LOC100801253 (Uncharacterized protein) in Glycine max

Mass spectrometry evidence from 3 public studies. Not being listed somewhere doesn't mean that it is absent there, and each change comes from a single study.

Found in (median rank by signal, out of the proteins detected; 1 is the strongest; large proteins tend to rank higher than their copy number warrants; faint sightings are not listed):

* seed | no. 1400 of 3500 (1 study)
* radicle | no. 1500 of 3100 (1 study)
* root | no. 2900 of 5500 (1 study)

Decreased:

* roots including hypocotyl of 4-day-old soybean seedlings, cultivar Enrei | flooding (2 days) vs non-flooded, in wild type | 1.7-fold (n=3)